== Syx1A (Syntaxin-1A) in Drosophila melanogaster [Q24547] ==

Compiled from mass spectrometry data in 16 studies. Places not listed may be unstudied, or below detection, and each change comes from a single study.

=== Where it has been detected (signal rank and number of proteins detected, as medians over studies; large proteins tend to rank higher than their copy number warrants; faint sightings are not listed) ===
head | #420 of 5300 (3 studies, 320 to 720)
prepupa | #1600 of 6900 (1 study)
whole body | #1300 of 3100 (3 studies, 1100 to 1700)
flight muscle | #1200 of 2200 (1 study)
S2R+ cells | #1900 of 4200 (1 study)
larva | #2300 of 5100 (2 studies, 1100 to 3400)
testis | #3900 of 5700 (1 study)

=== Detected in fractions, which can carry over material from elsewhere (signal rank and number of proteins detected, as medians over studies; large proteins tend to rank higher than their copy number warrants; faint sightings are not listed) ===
brain, mitochondria | #97 of 2000 (1 study)
L2-4 cells, soluble nuclear extract | #680 of 3800 (1 study)
L2-4 cells, final pellet | #640 of 3300 (1 study)
L2-4 cells, membranes | #710 of 3900 (1 study)
L2-4 cells, cytoplasm | #910 of 3300 (1 study)
S2 cells, lipid droplets | #1100 of 4100 (1 study)
L2-4 cells, chromatin | #1000 of 3400 (1 study)

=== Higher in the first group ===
POLγ exonuclease-deficient mtDNA mutator vs tamas wild-type control [fat body of third instar Drosophila melanogaster larvae]: 2.1× (n=4)

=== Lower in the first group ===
P. entomophila infection (16 h) vs uninfected [dissected guts of adult male Drosophila melanogaster]: 1.5× (n=5)
P. entomophila infection (16 h) vs uninfected [dissected guts of adult female Drosophila melanogaster]: 1.9× (n=5)

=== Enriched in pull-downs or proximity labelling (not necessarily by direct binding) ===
active TurboID-Rab2 Q65L vs inactive TurboID-Rab2 S20N [streptavidin pull-downs of biotinylated proteins from flies with pan-neuronal expression of TurboID-Rab2]: 2.2× (n=4)
detour:GFP pull-down vs GFP alone [anti-GFP pull-downs from Drosophila S2 cells vs anti-GFP pull-downs from Drosophila S2 cells expressing GFP]: quantified only in detour:GFP (n=3)